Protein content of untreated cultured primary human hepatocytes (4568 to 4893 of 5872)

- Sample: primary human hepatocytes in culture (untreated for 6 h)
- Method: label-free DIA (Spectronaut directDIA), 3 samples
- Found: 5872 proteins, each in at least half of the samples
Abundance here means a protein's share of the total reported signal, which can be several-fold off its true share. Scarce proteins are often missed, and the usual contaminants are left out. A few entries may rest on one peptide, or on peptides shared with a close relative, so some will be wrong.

- STK26 – Serine/threonine-protein kinase 26 | 4.3 ppm
- DENND1A – DENN domain-containing protein 1A | 4.3 ppm
- ELP6 – Elongator complex protein 6 | 4.3 ppm
- BCAT2 – Branched-chain-amino-acid aminotransferase, mitochondrial | 4.3 ppm
- PEX10 – Peroxisome biogenesis factor 10 | 4.3 ppm
- NOL7 – U3 small nucleolar RNA-associated protein NOL7 | 4.3 ppm
- UTP18 – U3 small nucleolar RNA-associated protein 18 homolog | 4.3 ppm
- CTU1 – Cytoplasmic tRNA 2-thiolation protein 1 | 4.3 ppm
- NOP53 – Ribosome biogenesis protein NOP53 | 4.3 ppm
- LRP10 – Low-density lipoprotein receptor-related protein 10 | 4.3 ppm
- WWP1 – NEDD4-like E3 ubiquitin-protein ligase WWP1 | 4.3 ppm
- DCTN6 – Dynactin subunit 6 | 4.2 ppm
- RABEP1 – Rab GTPase-binding effector protein 1 | 4.2 ppm
- SELENOK – Selenoprotein K | 4.2 ppm
- SSU72 – RNA polymerase II subunit A C-terminal domain phosphatase SSU72 | 4.2 ppm
- MRPL34 – Large ribosomal subunit protein bL34m | 4.2 ppm
- GABARAPL1 – Gamma-aminobutyric acid receptor-associated protein-like 1 | 4.2 ppm
- EEPD1 – Endonuclease/exonuclease/phosphatase family domain-containing protein 1 | 4.2 ppm
- DOLPP1 – Dolichyldiphosphatase 1 | 4.2 ppm
- MRPS18C – Small ribosomal subunit protein bS18m | 4.2 ppm
- STAM – Signal transducing adapter molecule 1 | 4.2 ppm
- AMDHD2 – N-acetylglucosamine-6-phosphate deacetylase | 4.2 ppm
- MTPAP – Poly(A) RNA polymerase, mitochondrial | 4.2 ppm
- TANGO2 – Transport and Golgi organization protein 2 homolog | 4.2 ppm
- RPP38 – Ribonuclease P protein subunit p38 | 4.2 ppm
- UCKL1 – Uridine-cytidine kinase-like 1 | 4.2 ppm
- RBM12B – RNA-binding protein 12B | 4.2 ppm
- MIEF1 – Mitochondrial ribosome and complex I assembly factor AltMIEF1 | 4.2 ppm
- CD38 – ADP-ribosyl cyclase/cyclic ADP-ribose hydrolase 1 | 4.2 ppm
- BNIP3 – BCL2/adenovirus E1B 19 kDa protein-interacting protein 3 | 4.2 ppm
- TDO2 – Tryptophan 2,3-dioxygenase | 4.2 ppm
- USP40 – Ubiquitin carboxyl-terminal hydrolase 40 | 4.2 ppm
- PLA2G2A – Phospholipase A2, membrane associated | 4.2 ppm
- SPDEF – SAM pointed domain-containing Ets transcription factor | 4.2 ppm
- SMIM19 – Small integral membrane protein 19 | 4.2 ppm
- DAG1 – Dystroglycan 1 | 4.2 ppm
- VPS39 – Vam6/Vps39-like protein | 4.2 ppm
- MED20 – Mediator of RNA polymerase II transcription subunit 20 | 4.2 ppm
- ZNF830 – Zinc finger protein 830 | 4.2 ppm
- IRF3 – Interferon regulatory factor 3 | 4.2 ppm
- HTT – Huntingtin | 4.2 ppm
- REPS2 – RalBP1-associated Eps domain-containing protein 2 | 4.2 ppm
- HPF1 – Histone PARylation factor 1 | 4.1 ppm
- BTN2A1 – Butyrophilin subfamily 2 member A1 | 4.1 ppm
- ENGASE – Cytosolic endo-beta-N-acetylglucosaminidase | 4.1 ppm
- MRPL20 – Large ribosomal subunit protein bL20m | 4.1 ppm
- NUP188 – Nucleoporin NUP188 | 4.1 ppm
- DMAC2 – Distal membrane-arm assembly complex protein 2 | 4.1 ppm
- CAPN7 – Calpain-7 | 4.1 ppm
- OTUD6B – Deubiquitinase OTUD6B | 4.1 ppm
- TXNIP – Thioredoxin-interacting protein | 4.1 ppm
- RBSN – Rabenosyn-5 | 4.1 ppm
- DDX60 – Probable ATP-dependent RNA helicase DDX60 | 4.1 ppm
- MRPS14 – Small ribosomal subunit protein uS14m | 4.1 ppm
- NELFCD – Negative elongation factor C/D | 4.1 ppm
- CARD19 – Caspase recruitment domain-containing protein 19 | 4.1 ppm
- DPH1 – 2-(3-amino-3-carboxypropyl)histidine synthase subunit 1 | 4.1 ppm
- FARP2 – FERM, ARHGEF and pleckstrin domain-containing protein 2 | 4.1 ppm
- GORASP1 – Golgi reassembly-stacking protein 1 | 4.1 ppm
- NFXL1 – NF-X1-type zinc finger protein NFXL1 | 4.1 ppm
- WDR70 – WD repeat-containing protein 70 | 4.1 ppm
- AP1S2 – AP-1 complex subunit sigma-2 | 4.1 ppm
- ARHGEF40 – Rho guanine nucleotide exchange factor 40 | 4.1 ppm
- SLC9B2 – Sodium/hydrogen exchanger 9B2 | 4.1 ppm
- LZIC – Protein LZIC | 4.1 ppm
- SRFBP1 – Serum response factor-binding protein 1 | 4.1 ppm
- SLC1A4 – Neutral amino acid transporter A | 4.1 ppm
- NAA16 – N-alpha-acetyltransferase 16, NatA auxiliary subunit | 4.1 ppm
- NFATC2IP – NFATC2-interacting protein | 4.1 ppm
- INTS1 – Integrator complex subunit 1 | 4.1 ppm
- ASAP3 – Arf-GAP with SH3 domain, ANK repeat and PH domain-containing protein 3 | 4.1 ppm
- CDC42EP4 – Cdc42 effector protein 4 | 4.1 ppm
- TXN2 – Thioredoxin, mitochondrial | 4.1 ppm
- SRPK2 – SRSF protein kinase 2 | 4.1 ppm
- SMARCB1 – SWI/SNF-related matrix-associated actin-dependent regulator of chromatin subfamily B member 1 | 4.1 ppm
- GBP4 – Guanylate-binding protein 4 | 4.1 ppm
- UTP4 – U3 small nucleolar RNA-associated protein 4 homolog | 4.1 ppm
- AXIN2 – Axin-2 | 4.1 ppm
- RLIG1 – RNA ligase 1 | 4 ppm
- APP – Amyloid-beta precursor protein | 4 ppm
- SMPDL3A – Cyclic GMP-AMP phosphodiesterase SMPDL3A | 4 ppm
- CHPF – Chondroitin sulfate synthase 2 | 4 ppm
- PPP1R1A – Protein phosphatase 1 regulatory subunit 1A | 4 ppm
- TP53BP1 – TP53-binding protein 1 | 4 ppm
- IRAK2 – Interleukin-1 receptor-associated kinase-like 2 | 4 ppm
- PTPN2 – Tyrosine-protein phosphatase non-receptor type 2 | 4 ppm
- NAA20 – N-alpha-acetyltransferase 20 | 4 ppm
- DIPK2A – Divergent protein kinase domain 2A | 4 ppm
- CTR9 – RNA polymerase-associated protein CTR9 homolog | 4 ppm
- FBXO3 – F-box only protein 3 | 4 ppm
- PNPLA7 – Patatin-like phospholipase domain-containing protein 7 | 4 ppm
- RRP1B – Ribosomal RNA processing protein 1 homolog B | 4 ppm
- PHF3 – PHD finger protein 3 | 4 ppm
- BUD23 – 18S rRNA (guanine-N(7))-methyltransferase | 4 ppm
- PLA2G15 – Lysosomal phospholipase A and acyltransferase | 4 ppm
- P4HA2 – Prolyl 4-hydroxylase subunit alpha-2 | 4 ppm
- IMMP2L – Mitochondrial inner membrane protease subunit 2 | 4 ppm
- TRMT2A – tRNA (uracil-5-)-methyltransferase homolog A | 4 ppm
- CD59 – CD59 glycoprotein | 4 ppm
- IRAK4 – Interleukin-1 receptor-associated kinase 4 | 4 ppm
- B4GALT7 – Beta-1,4-galactosyltransferase 7 | 4 ppm
- RPL3L – Ribosomal protein uL3-like | 4 ppm
- DIDO1 – Death-inducer obliterator 1 | 4 ppm
- POLR1E – DNA-directed RNA polymerase I subunit RPA49 | 4 ppm
- SWAP70 – Switch-associated protein 70 | 4 ppm
- SLC25A17 – Peroxisomal membrane protein PMP34 | 4 ppm
- DBR1 – Lariat debranching enzyme | 4 ppm
- TCEAL4 – Transcription elongation factor A protein-like 4 | 4 ppm
- MORF4L2 – Mortality factor 4-like protein 2 | 4 ppm
- PNPLA8 – Calcium-independent phospholipase A2-gamma | 4 ppm
- SH3BGRL – Adapter SH3BGRL | 4 ppm
- PDE6D – Retinal rod rhodopsin-sensitive cGMP 3',5'-cyclic phosphodiesterase subunit delta | 4 ppm
- BST2 – Bone marrow stromal antigen 2 | 4 ppm
- ABT1 – Activator of basal transcription 1 | 4 ppm
- LAMTOR4 – Ragulator complex protein LAMTOR4 | 4 ppm
- SSTR2 – Somatostatin receptor type 2 | 3.9 ppm
- MFSD1 – Lysosomal dipeptide transporter MFSD1 | 3.9 ppm
- MTERF4 – Transcription termination factor 4, mitochondrial | 3.9 ppm
- RCL1 – RNA 3'-terminal phosphate cyclase-like protein | 3.9 ppm
- PRKRA – Interferon-inducible double-stranded RNA-dependent protein kinase activator A | 3.9 ppm
- MEPCE – 7SK snRNA methylphosphate capping enzyme | 3.9 ppm
- SCAF1 – Splicing factor, arginine/serine-rich 19 | 3.9 ppm
- SNX30 – Sorting nexin-30 | 3.9 ppm
- CLN3 – Battenin | 3.9 ppm
- POM121C/POM121 – Nuclear envelope pore membrane protein POM 121C | 3.9 ppm
- COBL – Protein cordon-bleu | 3.9 ppm
- TPRG1L – Tumor protein p63-regulated gene 1-like protein | 3.9 ppm
- NAT1 – Arylamine N-acetyltransferase 1 | 3.9 ppm
- FAM177A1 – Protein FAM177A1 | 3.9 ppm
- EXOC6B – Exocyst complex component 6B | 3.9 ppm
- AACS – Acetoacetyl-CoA synthetase | 3.9 ppm
- CPB2 – Carboxypeptidase B2 | 3.9 ppm
- PLEKHA8 – Pleckstrin homology domain-containing family A member 8 | 3.9 ppm
- NGDN – Neuroguidin | 3.9 ppm
- TAF9/TAF9B – Transcription initiation factor TFIID subunit 9 | 3.9 ppm
- KIF21A – Kinesin-like protein KIF21A | 3.9 ppm
- SUPT20H – Transcription factor SPT20 homolog | 3.9 ppm
- SERPINA6 – Corticosteroid-binding globulin | 3.9 ppm
- SLC2A9 – Solute carrier family 2, facilitated glucose transporter member 9 | 3.9 ppm
- Q6ZSR9 – Uncharacterized protein FLJ45252 | 3.9 ppm
- ATXN3 – Ataxin-3 | 3.9 ppm
- NCBP3 – Nuclear cap-binding protein subunit 3 | 3.9 ppm
- GRTP1 – Growth hormone-regulated TBC protein 1 | 3.9 ppm
- CLTA – Clathrin light chain A | 3.9 ppm
- RPRD2 – Regulation of nuclear pre-mRNA domain-containing protein 2 | 3.9 ppm
- ZC3H6 – Zinc finger CCCH domain-containing protein 6 | 3.9 ppm
- LAMB2 – Laminin subunit beta-2 | 3.9 ppm
- RBM19 – Probable RNA-binding protein 19 | 3.9 ppm
- ASF1A – Histone chaperone ASF1A | 3.9 ppm
- RNF5 – E3 ubiquitin-protein ligase RNF5 | 3.9 ppm
- PCID2 – PCI domain-containing protein 2 | 3.9 ppm
- HLA-DRA – HLA class II histocompatibility antigen, DR alpha chain | 3.8 ppm
- IL1RN – Interleukin-1 receptor antagonist protein | 3.8 ppm
- PARP16 – Protein mono-ADP-ribosyltransferase PARP16 | 3.8 ppm
- EDC3 – Enhancer of mRNA-decapping protein 3 | 3.8 ppm
- GABPA – GA-binding protein alpha chain | 3.8 ppm
- INTS6 – Integrator complex subunit 6 | 3.8 ppm
- SLC15A4 – Solute carrier family 15 member 4 | 3.8 ppm
- BSDC1 – BSD domain-containing protein 1 | 3.8 ppm
- RAB11FIP1 – Rab11 family-interacting protein 1 | 3.8 ppm
- CIAO3 – Cytosolic iron-sulfur assembly component 3 | 3.8 ppm
- SDHAF1 – Succinate dehydrogenase assembly factor 1, mitochondrial | 3.8 ppm
- WNK3 – Serine/threonine-protein kinase WNK3 | 3.8 ppm
- TTC1 – Tetratricopeptide repeat protein 1 | 3.8 ppm
- UNC119B – Protein unc-119 homolog B | 3.8 ppm
- SMARCA1 – SWI/SNF-related matrix-associated actin-dependent regulator of chromatin subfamily A member 1 | 3.8 ppm
- SMTN – Smoothelin | 3.8 ppm
- NCKIPSD – NCK-interacting protein with SH3 domain | 3.8 ppm
- ADCK5 – Uncharacterized aarF domain-containing protein kinase 5 | 3.8 ppm
- INPPL1 – Phosphatidylinositol 3,4,5-trisphosphate 5-phosphatase 2 | 3.8 ppm
- ZFAND5 – AN1-type zinc finger protein 5 | 3.7 ppm
- CBFB – Core-binding factor subunit beta | 3.7 ppm
- PHC2 – Polyhomeotic-like protein 2 | 3.7 ppm
- CTDP1 – RNA polymerase II subunit A C-terminal domain phosphatase | 3.7 ppm
- TATDN3 – Deoxyribonuclease TATDN3 | 3.7 ppm
- TMUB2 – Transmembrane and ubiquitin-like domain-containing protein 2 | 3.7 ppm
- TMCC1 – Transmembrane and coiled-coil domains protein 1 | 3.7 ppm
- TMEM106B – Transmembrane protein 106B | 3.7 ppm
- RBFOX2/RBFOX1 – RNA binding protein fox-1 homolog 2 | 3.7 ppm
- ARB2A – Cotranscriptional regulator ARB2A | 3.7 ppm
- CORO7 – Coronin-7 | 3.7 ppm
- OASL – 2'-5'-oligoadenylate synthase-like protein | 3.7 ppm
- INTS14 – Integrator complex subunit 14 | 3.7 ppm
- AGO3 – Protein argonaute-3 | 3.7 ppm
- OAS1 – 2'-5'-oligoadenylate synthase 1 | 3.7 ppm
- CCNT1 – Cyclin-T1 | 3.7 ppm
- PDPK1 – 3-phosphoinositide-dependent protein kinase 1 | 3.7 ppm
- RTL8C – Retrotransposon Gag-like protein 8C | 3.7 ppm
- OTUD4 – OTU domain-containing protein 4 | 3.7 ppm
- NGEF – Ephexin-1 | 3.7 ppm
- RRAD – GTP-binding protein RAD | 3.7 ppm
- TMEM208 – Transmembrane protein 208 | 3.7 ppm
- NCEH1 – Neutral cholesterol ester hydrolase 1 | 3.7 ppm
- DNAJB2 – DnaJ homolog subfamily B member 2 | 3.7 ppm
- DEPTOR – DEP domain-containing mTOR-interacting protein | 3.7 ppm
- EFCAB6 – EF-hand calcium-binding domain-containing protein 6 | 3.7 ppm
- MTMR12 – Myotubularin-related protein 12 | 3.7 ppm
- WBP4 – WW domain-binding protein 4 | 3.7 ppm
- POLR3C – DNA-directed RNA polymerase III subunit RPC3 | 3.7 ppm
- POLR3F – DNA-directed RNA polymerase III subunit RPC6 | 3.6 ppm
- CCN2 – CCN family member 2 | 3.6 ppm
- STAG1 – Cohesin subunit SA-1 | 3.6 ppm
- PREPL – Prolyl endopeptidase-like | 3.6 ppm
- ERF – ETS domain-containing transcription factor ERF | 3.6 ppm
- PDCL – Phosducin-like protein | 3.6 ppm
- GIGYF1 – GRB10-interacting GYF protein 1 | 3.6 ppm
- P2RX7 – P2X purinoceptor 7 | 3.6 ppm
- PRKCI – Protein kinase C iota type | 3.6 ppm
- NADK – NAD kinase | 3.6 ppm
- MRPL30 – Large ribosomal subunit protein uL30m | 3.6 ppm
- CNOT10 – CCR4-NOT transcription complex subunit 10 | 3.6 ppm
- NAPEPLD – N-acyl-phosphatidylethanolamine-hydrolyzing phospholipase D | 3.6 ppm
- CRTC2 – CREB-regulated transcription coactivator 2 | 3.6 ppm
- GBA2 – Non-lysosomal glucosylceramidase | 3.6 ppm
- DGKK – Diacylglycerol kinase kappa | 3.6 ppm
- UBR5 – E3 ubiquitin-protein ligase UBR5 | 3.6 ppm
- FKBP7 – Peptidyl-prolyl cis-trans isomerase FKBP7 | 3.6 ppm
- URGCP – Up-regulator of cell proliferation | 3.6 ppm
- SPAST – Spastin | 3.6 ppm
- NCBP2AS2 – Protein NCBP2AS2 | 3.6 ppm
- PGLYRP2 – N-acetylmuramoyl-L-alanine amidase | 3.6 ppm
- RARRES2 – Retinoic acid receptor responder protein 2 | 3.6 ppm
- CLASP2 – CLIP-associating protein 2 | 3.6 ppm
- CA13 – Carbonic anhydrase 13 | 3.6 ppm
- MRM1 – rRNA methyltransferase 1, mitochondrial | 3.6 ppm
- SHOC1 – Protein shortage in chiasmata 1 ortholog | 3.6 ppm
- DUOX2 – Dual oxidase 2 | 3.6 ppm
- TMEM186 – Transmembrane protein 186 | 3.6 ppm
- TLR3 – Toll-like receptor 3 | 3.6 ppm
- HBD – Hemoglobin subunit delta | 3.6 ppm
- JPT1 – Jupiter microtubule associated homolog 1 | 3.5 ppm
- NMNAT3 – Nicotinamide/nicotinic acid mononucleotide adenylyltransferase 3 | 3.5 ppm
- SHB – SH2 domain-containing adapter protein B | 3.5 ppm
- CDK12 – Cyclin-dependent kinase 12 | 3.5 ppm
- METTL13 – eEF1A lysine and N-terminal methyltransferase | 3.5 ppm
- TRAF1 – TNF receptor-associated factor 1 | 3.5 ppm
- MTMR1 – Phosphatidylinositol-3-phosphate phosphatase MTMR1 | 3.5 ppm
- PARN – Poly(A)-specific ribonuclease PARN | 3.5 ppm
- DAXX – Death domain-associated protein 6 | 3.5 ppm
- NDUFAF8 – NADH dehydrogenase [ubiquinone] 1 alpha subcomplex assembly factor 8 | 3.5 ppm
- C1orf122 – Uncharacterized protein C1orf122 | 3.5 ppm
- PXMP4 – Peroxisomal membrane protein 4 | 3.5 ppm
- NUP62 – Nuclear pore glycoprotein p62 | 3.5 ppm
- PLAAT3 – Phospholipase A and acyltransferase 3 | 3.5 ppm
- PALS1 – Protein PALS1 | 3.5 ppm
- TMED8 – Protein TMED8 | 3.5 ppm
- EPPK1 – Epiplakin | 3.5 ppm
- TOX4 – TOX high mobility group box family member 4 | 3.5 ppm
- CD40 – Tumor necrosis factor receptor superfamily member 5 | 3.5 ppm
- HDAC3 – Histone deacetylase 3 | 3.5 ppm
- GSDME – Gasdermin-E | 3.5 ppm
- BCAR1 – Breast cancer anti-estrogen resistance protein 1 | 3.5 ppm
- RRM2B – Ribonucleoside-diphosphate reductase subunit M2 B | 3.5 ppm
- MICU3 – Calcium uptake protein 3, mitochondrial | 3.5 ppm
- VWA1 – von Willebrand factor A domain-containing protein 1 | 3.5 ppm
- PXDC1 – PX domain-containing protein 1 | 3.5 ppm
- PIGO – GPI ethanolamine phosphate transferase 3, catalytic subunit | 3.5 ppm
- SPTLC2 – Serine palmitoyltransferase 2 | 3.5 ppm
- AAK1 – AP2-associated protein kinase 1 | 3.5 ppm
- YPEL5 – Protein yippee-like 5 | 3.5 ppm
- LMCD1 – LIM and cysteine-rich domains protein 1 | 3.5 ppm
- MICU1 – Calcium uptake protein 1, mitochondrial | 3.5 ppm
- COG4 – Conserved oligomeric Golgi complex subunit 4 | 3.5 ppm
- GTF3C4 – General transcription factor 3C polypeptide 4 | 3.5 ppm
- AVL9 – Late secretory pathway protein AVL9 homolog | 3.5 ppm
- DUS3L – tRNA-dihydrouridine(47) synthase [NAD(P)(+)]-like | 3.5 ppm
- MGME1 – Mitochondrial genome maintenance exonuclease 1 | 3.5 ppm
- SPESP1 – Sperm equatorial segment protein 1 | 3.5 ppm
- CCPG1 – Cell cycle progression protein 1 | 3.5 ppm
- BORCS6 – BLOC-1-related complex subunit 6 | 3.5 ppm
- BOD1L1 – Biorientation of chromosomes in cell division protein 1-like 1 | 3.5 ppm
- TRAPPC4 – Trafficking protein particle complex subunit 4 | 3.4 ppm
- LSM14B – Protein LSM14 homolog B | 3.4 ppm
- BRAP – BRCA1-associated protein | 3.4 ppm
- DUSP12 – Dual specificity protein phosphatase 12 | 3.4 ppm
- ELAC1 – Zinc phosphodiesterase ELAC protein 1 | 3.4 ppm
- IRF9 – Interferon regulatory factor 9 | 3.4 ppm
- NT5C3B – 7-methylguanosine phosphate-specific 5'-nucleotidase | 3.4 ppm
- TRPT1 – tRNA 2'-phosphotransferase 1 | 3.4 ppm
- BCL7C – B-cell CLL/lymphoma 7 protein family member C | 3.4 ppm
- ASH2L – Set1/Ash2 histone methyltransferase complex subunit ASH2 | 3.4 ppm
- URM1 – Ubiquitin-related modifier 1 | 3.4 ppm
- UEVLD – Ubiquitin-conjugating enzyme E2 variant 3 | 3.4 ppm
- IL1RAP – Interleukin-1 receptor accessory protein | 3.4 ppm
- TACC1 – Transforming acidic coiled-coil-containing protein 1 | 3.4 ppm
- COPS7B – COP9 signalosome complex subunit 7b | 3.4 ppm
- PLIN5 – Perilipin-5 | 3.4 ppm
- BECN1 – Beclin-1 | 3.4 ppm
- LCMT1 – Leucine carboxyl methyltransferase 1 | 3.4 ppm
- NMT2 – Glycylpeptide N-tetradecanoyltransferase 2 | 3.4 ppm
- SOAT1 – Sterol O-acyltransferase 1 | 3.4 ppm
- KBTBD11 – Kelch repeat and BTB domain-containing protein 11 | 3.4 ppm
- MORC2 – ATPase MORC2 | 3.4 ppm
- SMARCD2 – SWI/SNF-related matrix-associated actin-dependent regulator of chromatin subfamily D member 2 | 3.4 ppm
- INTS4 – Integrator complex subunit 4 | 3.4 ppm
- SCAF11 – Protein SCAF11 | 3.4 ppm
- CHP1 – Calcineurin B homologous protein 1 | 3.4 ppm
- RTF2 – Replication termination factor 2 | 3.4 ppm
- NDC1 – Nucleoporin NDC1 | 3.4 ppm
- CHUK – Inhibitor of nuclear factor kappa-B kinase subunit alpha | 3.4 ppm
- SEPTIN8 – Septin-8 | 3.4 ppm
- SIK3 – Serine/threonine-protein kinase SIK3 | 3.4 ppm
- RALGPS2 – Ras-specific guanine nucleotide-releasing factor RalGPS2 | 3.4 ppm
- ANKMY2 – Ankyrin repeat and MYND domain-containing protein 2 | 3.4 ppm
- TP53BP2 – Apoptosis-stimulating of p53 protein 2 | 3.4 ppm
- POMGNT2 – Protein O-linked-mannose beta-1,4-N-acetylglucosaminyltransferase 2 | 3.4 ppm
- SORL1 – Sortilin-related receptor | 3.3 ppm
- MLST8 – Target of rapamycin complex subunit LST8 | 3.3 ppm
- SDAD1 – Protein SDA1 homolog | 3.3 ppm
- MANBA – Beta-mannosidase | 3.3 ppm
- MAFF – Transcription factor MafF | 3.3 ppm
- INTS9 – Integrator complex subunit 9 | 3.3 ppm
- H1-10 – Histone H1.10 | 3.3 ppm
- COIL – Coilin | 3.3 ppm
- HMCES – Abasic site processing protein HMCES | 3.3 ppm
- TRIM15 – E3 ubiquitin-protein ligase TRIM15 | 3.3 ppm
- LAMB3 – Laminin subunit beta-3 | 3.3 ppm
- TMEM87A – Transmembrane protein 87A | 3.3 ppm
- ZC3H18 – Zinc finger CCCH domain-containing protein 18 | 3.3 ppm
- WLS – Protein wntless homolog | 3.3 ppm
- MISP3 – Uncharacterized protein MISP3 | 3.3 ppm
- UBE2J1 – Ubiquitin-conjugating enzyme E2 J1 | 3.3 ppm
- TNNI3 – Troponin I, cardiac muscle | 3.3 ppm
- PHLDA1 – Pleckstrin homology-like domain family A member 1 | 3.3 ppm
- SERINC5 – Serine incorporator 5 | 3.3 ppm
- OGFOD2 – 2-oxoglutarate and iron-dependent oxygenase domain-containing protein 2 | 3.3 ppm